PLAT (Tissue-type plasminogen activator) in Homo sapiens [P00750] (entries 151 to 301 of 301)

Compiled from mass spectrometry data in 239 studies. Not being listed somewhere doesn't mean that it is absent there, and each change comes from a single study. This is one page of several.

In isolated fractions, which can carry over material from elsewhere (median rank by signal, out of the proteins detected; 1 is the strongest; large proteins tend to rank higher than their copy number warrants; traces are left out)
- pancreatic ductal adenocarcinoma cells, secretome | no. 470 of 3100 (1 study)
- pancreatic stellate cells, culture medium | no. 400 of 2100 (1 study)
- SW1573 cells, culture medium | no. 280 of 970 (1 study)
- MDA-MB-231 cells, extracellular vesicles | no. 430 of 2000 (2 studies, 320 to 540)
- HCT116 cells, culture medium | no. 500 of 2400 (2 studies, 300 to 690)
- breast fibroblasts, extracellular vesicles | no. 550 of 1900 (1 study)
- iPSC-derived cardiac fibroblast matrix, decellularized extracellular matrix | no. 1000 of 5700 (1 study)
- iPSC-derived astrocytes, culture medium | no. 930 of 3100 (1 study)
- ASC52telo cells, extracellular vesicles | no. 1100 of 3700 (1 study)
- engineered vascular tissue, soluble extract | no. 1600 of 8100 (1 study)
- bronchial epithelial cells, mucus | no. 1200 of 4000 (1 study)

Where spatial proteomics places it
- dense cytosol (UniProt gives secreted and extracellular space) | MRC-5 cells, fibroblasts

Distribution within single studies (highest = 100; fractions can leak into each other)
- thyroid cancer cells 100, pleura cancer cell lines 97, soft tissue cancer cell lines 56, skin cancer cell lines 43, down to haematopoietic and lymphoid cancer cell lines 4
- HCC1954 cells 100, BT-549 cells 26, HCC1937 cells 21, HCC1569 cells 18, down to SK-BR-3 cells 10
- SUM149PT cells 100, MDA-MB-157 cells 35, HCC1143 cells 28, BT-20 cells 28, down to T47D cells 17
- MDA-MB-231 cells 100, HCC1937 cells 24, BT-549 cells 22, HCC1599 cells 22, down to SUM185PE cells 16
- SK-MEL-3 cells 100, G-361 cells 20, SK-MEL-1 cells 16, SH-4 cells 15, down to RPMI-7951 cells 12
- SU.86.86 cells 100
- HUVEC 100, iPSC-derived endothelial cells 15
- fractions of trophectoderm stem cells: extracellular vesicles 100, nanovesicles 78, whole 5
- skull 100, vertebra 29
- HPAC cells 100, AsPC-1 cells 33, MIA PaCa-2 cells 1, SW1990 cells 1
- NCI-H1975 cells culture medium 100, NCI-H1437 cells culture medium 46
- astrocytes 100
- astrocytes membranes 100
- fractions of HEK293T cells: REEP5-positive ER membrane vesicles 100, microsomes 22, whole 10
- fractions of MDA-MB-231 cells: small extracellular vesicles 100, large extracellular vesicles 44, motile vesicles 43, blebbisomes 25

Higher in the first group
- 6 Gy irradiation (48 h) vs untreated, in PBRM1 knockout cells, in human 1BR3-hTERT immortalized fibroblasts: 1.4x (n=2)
- CR-1-31-B (10 nM, 36 h) vs DMSO, in human A375 melanoma cells: 1.8x (n=4)
- BRAF-inhibitor-resistant A375R vs parental A375, both DMSO-treated, in BRAF-inhibitor-resistant human A375R melanoma cells selected with PLX4032 vs human A375 melanoma cells: 2.1x (n=4)
- SARS-CoV infection vs mock, both vehicle-treated, in primary normal human bronchial epithelial cells (NHBE) grown in culture: 4.3x (n=6)
- SARS-CoV-2 infection vs mock, both vehicle-treated, in primary normal human bronchial epithelial cells (NHBE) grown in culture: 9.1x (n=6)
- 3 µM Compound X (18 h) vs DMSO vehicle, in primary human intrahepatic cholangiocytes grown in culture: 1.6x (n=3)
- cortical organoids (BrainPhys medium) vs undifferentiated iPSCs, in 10-week cortical organoids differentiated from human induced pluripotent stem cells vs human induced pluripotent stem cells (UCLiOO017-A-1 line): quantified only in BrainPhys organoid (n=3)
- Torin plus CK2 inhibitor vs Torin alone, in cultured human cells (FamC set): 1.5x (n=4)
- Torin plus ATR inhibitor vs Torin alone, in cultured human cells (FamC set): 1.4x (n=4)
- Torin plus ATR inhibitor vs Torin alone, in cultured human cells (FamB set): 1.9x (n=4)
- LIN28B siRNA vs non-targeting control siRNA, in human Daoy medulloblastoma cells: 2.3x (n=3)
- HSV-1 infection 72 h vs 0 h, in human gingival fibroblasts cultured in vitro: 1.8x (n=3)
- 5 µM FRB44 vs untreated, in patient-derived GNS166 glioma stem cells cultured as adherent neural stem cell cultures: 1.6x (n=4)
- 5 µM FRB56 vs untreated, in patient-derived GNS166 glioma stem cells cultured as adherent neural stem cell cultures: 1.8x (n=4)
- YRDC knockdown vs control knockdown, both in high threonine medium, in human GSC456 glioblastoma stem cells: 1.7x (n=4)
- chronic heat stress 39 °C for 4 days vs 37 °C, Hsp90β knockout, in human HEK293T cells: 1.5x (n=3)
- miR-34a vs negative control siRNA, in human HEK293T cells: 1.8x (n=5)
- abasic-modified miR-34a vs negative control siRNA, in human HEK293T cells: 1.6x (n=5)
- simvastatin (25 µM, 48 h) vs vehicle control, in human HepG2 cells: 8.6x (n=3, technical repeats)
- MG132 (from 2 h after infection) vs no MG132, in vaccinia virus infection at 12 h, in human HFFF-TERT fibroblasts: 3.8x (n=3)
- Torin2 (24 h) vs DMSO, in human HMC3 microglial cells: 1.7x (n=3)
- NCGC-6782 (1 µM, 24 h) vs DMSO, in human HT-1080 cells: 1.7x (n=4)
- PSTK knockout vs wild type, both treated with BSO, in human HT-1080 cells: 4.2x (n=5)
- BSO vs untreated, in PSTK knockout cells, in human HT-1080 cells: 2x (n=5)
- ionizing radiation-induced senescence vs proliferating cells, in human hTERT RPE-1 retinal pigment epithelial cells: 2.9x (n=4)
- Inflachromene (5 days) vs untreated, in proliferative early-passage human IMR90 lung fibroblasts: 1.9x (n=3)
- serum starvation (0.01% FBS, 1 day) vs complete medium, in proliferative early-passage human IMR90 lung fibroblasts: 4.5x (n=3)
- day 60 vs day 5 of maturation, cTnC D65A mutant, in human iPSC-derived cardiomyocytes: quantified only in D65A day 60 flat (n=3)
- day 17 of differentiation vs day 0, in human induced pluripotent stem cells differentiated into keratinocytes in culture: 6.5x (n=5)
- pitavastatin (24 h) vs DMSO, in BRAF-inhibitor resistant cells, in human K029A melanoma cells: 3.8x (n=3)
- chronic BRAF-inhibitor resistant vs parental, both DMSO-treated, in human K029A melanoma cells: 5.6x (n=3)
- pitavastatin (24 h) vs DMSO, in LacZ-expressing cells, in chronically BRAF-inhibitor adapted human K029A melanoma cells: 2.8x (n=3)
- HOTAIRM1 shRNA knockdown vs non-target shRNA, in human LN-229 glioblastoma cells stably expressing shRNA: 2.1x (n=4)
- TGF-β1 vs untreated, in human LX-2 hepatic stellate cell line lysates: 1.6x (n=6)
- doxycycline-induced expanded PABPN1 (Ala16) vs vehicle, in cytosolic fraction of human MB135 myoblasts with inducible PABPN1 Ala16: 2.2x (n=3)
- doxycycline-induced expanded PABPN1 (Ala16) vs vehicle, in soluble nuclear fraction of human MB135 myoblasts with inducible PABPN1 Ala16: 1.7x (n=3)
- CD44 siRNA knockdown vs control, in human MDA-MB-231 breast cancer cells: 1.4x (n=3)
- palbociclib (7 days) vs DMSO, in serum-containing medium, in human MDA-MB-231 breast cancer cells: 5.6x (n=2)
- palbociclib (7 days) vs DMSO, serum-free medium for the last 24 h, in human MDA-MB-231 breast cancer cells: 2.5x (n=3)
- palbociclib (7 days) vs DMSO, in serum-free culture medium of human MDA-MB-231 breast cancer cells: 1.9x (n=3)
- doxycycline-induced CTTN knockdown vs uninduced, in Mel-167 circulating melanoma tumor cell line with doxycycline-inducible CTTN shRNA: 2.4x (n=3)
- LPS (4 h) vs untreated, in human monocyte-derived dendritic cells differentiated in culture from blood monocytes: quantified only in LPS 4 h (n=5)
- TGFb1 (20 ng/ml, 5 h) vs untreated, both with control siRNA, in conditioned medium of immortalized Duchenne muscular dystrophy human myotubes: 2.1x (n=3)
- ALKAL2 with lorlatinib vs ALKAL2 alone, 24 h, in human NB1 neuroblastoma cells: 1.9x (n=2)
- wheldone (1 µM, 24 h) vs DMSO, in human OVCAR3 ovarian cancer cells: 2.6x (n=3)
- 500 nM brequinar (24 h) vs DMSO, in human PaTu-8988T pancreatic cancer cells: 2.6x (n=3)
- β-boswellic acid (50 µM, 48 h) vs untreated, in human PC-3 prostate cancer cells: 1.7x (n=3)
- day 18 vs day 0 of neuronal induction, 2D culture, in human ReNcell neural stem cells differentiated into neurons: 1.4x (n=2)
- day 18 vs day 0 of neuronal induction, 3D culture, in human ReNcell neural stem cells differentiated into neurons: 1.4x (n=2)
- 12 h after enzymatic dissociation vs undissociated monolayer, in human induced pluripotent stem cell-derived retinal pigment epithelium monolayers: 1.5x (n=3)
- 48 h after enzymatic dissociation vs undissociated monolayer, in human induced pluripotent stem cell-derived retinal pigment epithelium monolayers: 2x (n=3)
- palbociclib 6 days vs 2 days, in human RPE1 cells arrested in G1 with palbociclib: 1.8x (n=3)
- palbociclib alone (enlarged) vs palbociclib plus Torin1 for 6 days, in human RPE1 cells arrested in G1 with palbociclib: 1.5x (n=3)
- differentiated vs undifferentiated, wild type, in human SH-SY5Y neuroblastoma cells: quantified only in Diff WT (n=3)
- retinoic acid in 10% FBS for 6 days vs undifferentiated, in human SH-SY5Y neuroblastoma cells: 3.9x (n=3)
- retinoic acid in 3% FBS for 6 days vs undifferentiated, in human SH-SY5Y neuroblastoma cells: 5.6x (n=3)
- retinoic acid then retinoic acid plus TPA in 3% FBS for 6 days vs undifferentiated, in human SH-SY5Y neuroblastoma cells: 6x (n=3)
- differentiation for 10 days vs undifferentiated, wild type, in human SH-SY5Y neuroblastoma cells: 7.1x (n=3)
- 3D culture vs 2D culture, in human SK-HEP-1 hepatocellular carcinoma cells: 1.9x (n=4)
- CDS2 knockout vs control sgRNA, in human SK-MEL-2 melanoma cells: 1.7x (n=4)
- 500 nM decitabine vs untreated, in human SKOV3-IP1 ovarian cancer cells: quantified only in decitabine (n=3)
- MZ1-resistant vs parental, in human SUM159 breast cancer cells: 3.5x (n=4)

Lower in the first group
- gemcitabine plus JNK-IN-8 vs gemcitabine alone, in human A375 melanoma cells: 1.5x (n=3)
- vemurafenib (24 h) vs untreated, in human A375 melanoma cells: 1.9x (n=3)
- adrenocortical tumour vs normal adrenal tissue, in adrenal gland tissue from children: 2.2x (n=32)
- osteogenic induction for 14 days vs growth medium (day 0), mock control cells, in human ASC/TERT1 adipose-derived mesenchymal stem cells carrying an empty vector: 2.2x (n=3)
- osteogenic induction for 14 days vs growth medium (day 0), control shRNA cells, in human ASC/TERT1 adipose-derived mesenchymal stem cells carrying a control shRNA vector: 2.7x (n=3)
- CHIR99021 plus IFN-gamma vs untreated, in concentrated conditioned medium of human bone marrow-derived multipotent stromal cells cultured in serum-free medium: 1.7x (n=4)
- 100 µM paraquat (24 h) vs untreated, in primary human brain microvascular endothelial cells expanded in culture: 3.5x (n=3)
- triple-negative breast tumor vs matched adjacent non-tumor tissue, in surgically resected breast tissue from patients with triple-negative breast cancer: 3.5x (n=9)
- DZNep vs vehicle, SARS-CoV-2 infected, in primary normal human bronchial epithelial cells (NHBE) grown in culture: 2.3x (n=6)
- development group (neonates and infants) vs children and adults, in brain microvessels isolated from post-mortem human cortex: 2.2x (n=10)
- Torin vs DMSO, in cultured human cells (FamC set): 1.4x (n=4)
- embryoid body differentiation vs undifferentiated stem cells, in embryoid bodies differentiated from human HS980 embryonic stem cells vs human HS980 embryonic stem cells: 1.3x (n=3)
- Sendai virus (8 h) vs uninfected, in human fibroblast cells: 1.3x (n=2)
- doxycycline-induced SPG7 E409Q vs uninduced (DMSO), in human HEK cells with inducible His-tagged SPG7: 2.3x (n=5)
- chronic heat stress 39 °C for 1 day vs 37 °C, Hsp90β knockout, in human HEK293T cells: 1.6x (n=3)
- dTAGV-1 (10 µM, 24 h) vs DMSO in K19-FKBP12(F36V)-expressing cells, in human HEK293T cells: 1.5x (n=3)
- narciclasine (24 h) vs DMSO, in human HMC3 microglial cells: 2.1x (n=3)
- elesclomol with CuCl2 vs vehicle (DMSO), in human HT-1080 fibrosarcoma cells: 2.1x (n=3)
- RSL3 vs vehicle (DMSO), in human HT-1080 fibrosarcoma cells: 1.4x (n=3)
- PRDX6 siRNA vs non-targeting siRNA, in senescent cells, in ionizing radiation-induced senescent human hTERT RPE-1 cells: 2x (n=8)
- iPSC 201B7 vs parental dermal fibroblasts, in human induced pluripotent stem cells 201B7 vs human dermal fibroblasts HDF1388 in culture: quantified only in Fibroblasts (n=3)
- JC polyomavirus infection (day 28) vs mock infection, in small extracellular vesicles from the supernatant of human iPSC-derived astrocytes: 3.4x (n=4)
- passage 0 vs day 17 of differentiation, in human induced pluripotent stem cells differentiated into keratinocytes in culture: 1.6x (n=5)
- day 3 of neuronal differentiation vs undifferentiated iPSCs, in human KOLF2.1J iPSCs differentiated into neurons in culture: quantified only in day 0 (n=5)
- pitavastatin plus GGPP vs pitavastatin alone, in BRAF-inhibitor resistant cells, in human K029A melanoma cells: 5.7x (n=3)
- TGF-β for 48 h (samples labelled tgfb_1ug) vs untreated, in primary human kidney proximal tubular epithelial cells (hTECs) expanded in culture: 1.3x (n=3)
- TGF-β for 48 h (samples labelled tgfb_2ug) vs untreated, in primary human kidney proximal tubular epithelial cells (hTECs) expanded in culture: 1.4x (n=3)
- differentiation day 1 (24 h) vs proliferating myoblasts (day -1), in immortalized human KM155C25 skeletal muscle satellite cells: 3.1x (n=3)
- differentiation day 2 (48 h) vs proliferating myoblasts (day -1), in immortalized human KM155C25 skeletal muscle satellite cells: 3.4x (n=3)
- differentiation day 3 (72 h) vs proliferating myoblasts (day -1), in immortalized human KM155C25 skeletal muscle satellite cells: 2.5x (n=3)
- differentiation day 4 (96 h) vs proliferating myoblasts (day -1), in immortalized human KM155C25 skeletal muscle satellite cells: 2.1x (n=3)
- lung tumor vs normal tumor-adjacent tissue, in lung tissue of non-small cell lung cancer patients: 2.1x (n=25)
- large cell carcinoma vs adenocarcinoma, in early-stage non-small cell lung cancer tumours: 1.5x (n=22)
- CASP3 shRNA vs scrambled shRNA, 3 days after transduction, in human MDA-MB-231 breast cancer cells: 1.3x (n=2)
- CX-5461 (18 h) vs untreated, in human MDA-MB-231 breast cancer cells: 1.6x (n=5)
- FBL siRNA vs control siRNA (72 h), in human MDA-MB-231 breast cancer cells: 1.7x (n=5)
- TR-57 (150 nM, 48 h) vs DMSO vehicle, in human MDA-MB-231 triple-negative breast cancer cells: 1.6x (n=11)
- crenolanib vs PDGFB, in conditioned medium of human pancreatic stellate cells: 2.3x (n=3)
- compound T (48 h) vs DMSO, in human PC3 cells: 3.5x (n=3)
- STAU1 knockdown vs control, in human RD embryonal rhabdomyosarcoma cells: 14x (n=3)
- day 8 vs day 0 of neuronal induction, 2D culture, in human ReNcell neural stem cells differentiated into neurons: 1.5x (n=2)
- Bardoxolone vs DMSO, in human U2OS cells: 1.7x (n=4)
- oscillatory shear stress vs static, in human umbilical vein endothelial cells (HUVEC) cultured under flow or static conditions: 2.2x (n=4)
- RAD23B siRNA vs non-targeting control siRNA, in etoposide-induced senescent cells, in human WI-38 fibroblasts made senescent by etoposide treatment: 1.5x (n=4)

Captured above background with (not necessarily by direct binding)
- AHA-labeled newly synthesized protein enrichment vs methionine-only negative control, both untreated, in newly synthesized proteins enriched by click chemistry from culture medium of human A375 melanoma cells: 670x (n=4)
- 2'MOE phosphorothioate SSO pull-down vs beads alone, in streptavidin bead pull-downs from lysates of differentiated human KM571 muscle cells: quantified only in 2'MOE SSO (n=3)
- biotinylated glycoproteins vs non-biotinylated background, parental cells, in culture medium of human 293T cells: 4.4x (n=4)
- biotinylated glycoproteins vs non-biotinylated background, TECPR2 mutant cells, in culture medium of human 293T cells: 3.8x (n=4)
- TurboID-TIMP2 pull-down vs TurboID alone, both with PMA, in streptavidin pull-downs of biotinylated secreted proteins from human HT1080 cells: 4.3x (n=2)
- GFP-WDFY2 pull-down vs GFP alone, in GFP-Trap pull-downs from human hTERT-RPE1 cells stably expressing GFP-WDFY2 vs GFP-Trap pull-downs from human hTERT-RPE1 cells stably expressing GFP: 3.4x (n=3)
- anti-AAK1 IP from wild-type vs AAK1 knockout cells, in anti-AAK1 immunoprecipitates from human hTERT RPE1 cells: 6.2x (n=4)
- 3D spheroids (tumor-initiating cell enriched) vs 2D culture, in human L3.6pl pancreatic cancer cells: 3.7x (n=2)
- 3D spheres enriched for cancer stem cells vs adherent 2D culture, in primary high-grade serous ovarian cancer cells derived from patient ascites and cultured ex vivo: 4.8x (n=10)
- HILPDA-TurboID pull-down vs NES-TurboID pull-down, in streptavidin pull-downs from human RCC4 clear cell renal carcinoma cells expressing TurboID fusions: 5.6x (n=2)

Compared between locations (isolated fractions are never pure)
- isolated cerebral vessels vs bulk cortical tissue, in cortical brain tissue of healthy adult humans: 24x higher (n=4)
- immortalized HCMEC/D3 cells vs primary HBMVEC, in Homo sapiens: 7.4x lower (n=3)
- hepatic stellate cells vs hepatocytes, in Homo sapiens: quantified only in Stellate cells (n=3)
- MoVes vs small EVs, in extracellular vesicles from human MDA-MB-231 breast cancer cells: 2.2x lower (n=3)
- skull vs pelvis, in Homo sapiens: 4.2x higher (n=15)
- skull vs vertebra, in Homo sapiens: 3.3x higher (n=15)
- extruded nanovesicles vs whole cell lysate, in Homo sapiens trophectoderm stem cells: 11x higher (n=5)
- extracellular vesicles vs whole cell lysate, in Homo sapiens trophectoderm stem cells: 20x higher (n=6)